**Effect of 0.7% isobutanol on central metabolites in isobutanol-tolerant Escherichia coli strain 38-20-4**

Strain 38-20-4 is an Escherichia coli made tolerant to isobutanol by multiplex genome engineering. It carries mutations in citrate synthase (gltA) and in the glutamine and glutamate genes glnE and gltD, as well as in tnaA. The strain was grown in NG50 minimal medium with 0.7% (w/v) isobutanol or without it. A targeted panel of central carbon metabolites, nucleotides and cofactors was measured, expressed as shares of the measured panel.

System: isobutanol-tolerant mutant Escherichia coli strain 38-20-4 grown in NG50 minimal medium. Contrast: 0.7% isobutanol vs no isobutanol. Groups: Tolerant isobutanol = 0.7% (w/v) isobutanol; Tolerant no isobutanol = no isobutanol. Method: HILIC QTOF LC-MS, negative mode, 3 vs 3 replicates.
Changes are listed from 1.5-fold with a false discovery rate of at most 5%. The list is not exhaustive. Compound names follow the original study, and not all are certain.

Of 14 compounds tested, 1 was higher and 2 lower in “Tolerant isobutanol” than in “Tolerant no isobutanol”.

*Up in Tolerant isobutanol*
metabolite	fold	consistent replicates
AMP	3.1-fold	3/3

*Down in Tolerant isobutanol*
compound	fold	consistent replicates
ATP	8.8-fold	3/3
Fructose 1,6-bisphosphate	6.3-fold	3/3

Changes are in shares of the panel, not absolute amounts. Isobutanol lowered ATP strongly and raised AMP, a drop in cellular energy charge consistent with membrane stress from the alcohol. Fructose 1,6-bisphosphate also fell, suggesting reduced glycolytic flux.